== Saccharomyces cerevisiae NKP1 (Inner kinetochore subunit NKP1) ==

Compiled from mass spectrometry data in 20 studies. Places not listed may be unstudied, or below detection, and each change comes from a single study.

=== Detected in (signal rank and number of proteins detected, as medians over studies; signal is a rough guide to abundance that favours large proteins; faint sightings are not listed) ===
cultured cells: rank 2000 of 3800 (16 studies, middle half 1900 to 2400)

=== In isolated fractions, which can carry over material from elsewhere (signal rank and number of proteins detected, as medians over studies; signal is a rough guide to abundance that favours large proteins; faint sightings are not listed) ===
cultured cells, 78,000 g pellet: rank 430 of 2800 (1 study)
cultured cells, chromatin: rank 1300 of 4600 (1 study)

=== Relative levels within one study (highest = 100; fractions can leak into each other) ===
fractions of cultured cells: 78,000 g pellet 100, 24,000 g pellet 40, cytosol 30, 6,000 g pellet 25, down to 1,000 g pellet 14

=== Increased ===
psr1 psr2 double deletion vs wild type — Saccharomyces cerevisiae P1 strain colonies grown 4 days on GMA medium — 1.5x (n=3)
antimycin A vs no antimycin A, 20 h glucose starvation — haploid Saccharomyces cerevisiae cells grown in SCD medium — 1.6x (n=4)

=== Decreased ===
Zeocin vs untreated, in wild-type cells — chromatin fraction of alpha-factor G1-arrested Saccharomyces cerevisiae cells — 1.4x (n=3)
2 ug/ml tunicamycin (3 h) vs untreated — whole-cell homogenate of Saccharomyces cerevisiae (strain SSY122) cells grown in SCD medium — quantified only in untreated (n=3)

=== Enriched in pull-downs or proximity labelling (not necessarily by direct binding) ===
Sgo1-FLAG pull-down vs untagged control — anti-FLAG pull-downs of Sgo1-6His-3FLAG from benomyl-arrested Saccharomyces cerevisiae cells vs anti-FLAG pull-downs of untagged Sgo1 from benomyl-arrested Saccharomyces cerevisiae cells — 5.4x (n=5)